== IGFBP7, Insulin-like growth factor-binding protein 7, Macaca mulatta ==

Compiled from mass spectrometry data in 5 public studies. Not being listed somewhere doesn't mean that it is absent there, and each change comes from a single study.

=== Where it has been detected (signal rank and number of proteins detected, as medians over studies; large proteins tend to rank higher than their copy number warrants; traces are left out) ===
* cerebrospinal fluid	#29 of 750 (1 study)
* aqueous humor	#53 of 170 (1 study)
* seminal plasma	#330 of 1600 (1 study)
* aortic arch	#660 of 4800 (1 study)
* femoral artery	#680 of 3500 (1 study)
* carotid artery	#1200 of 4500 (1 study)
* kidney	#2100 of 5900 (1 study)
* femoral vein	#2000 of 3300 (1 study)
* ovary	#2600 of 4400 (1 study)
* adrenal gland	#3300 of 7100 (1 study)
* pituitary gland	#3400 of 7200 (1 study)
* pancreas	#3300 of 5300 (1 study)
* ileocecum	#3300 of 5300 (1 study)
* lung	#3700 of 6200 (1 study)
* thyroid gland	#3500 of 5000 (1 study)
* spleen	#4100 of 6400 (1 study)
* stomach	#4400 of 6600 (1 study)
* thymus	#4500 of 6800 (1 study)
* cecum	#4600 of 6500 (1 study)

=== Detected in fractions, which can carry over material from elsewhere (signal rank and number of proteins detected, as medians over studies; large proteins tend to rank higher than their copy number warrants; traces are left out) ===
* amniotic fluid, depleted of abundant proteins	#140 of 1300 (1 study)

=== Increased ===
* gestation day 135 vs day 85, in albumin-depleted amniotic fluid from pregnant rhesus macaques: 1.8× (n=7)
* elderly (23-27 years) vs juvenile (3 years), in aortic arch of female rhesus macaques: 3.5× (n=4)
* elderly (23-27 years) vs young adult (7-8 years), in aortic arch of female rhesus macaques: 2.4× (n=4)

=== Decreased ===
* rejection ongoing vs surviving non-rejected graft, in aqueous humor of rhesus macaques with porcine corneal xenografts: 4.2× (n=5)
* graft rejection vs surviving non-rejected graft, in aqueous humor of rhesus macaques with porcine corneal xenografts: 6.1× (n=5)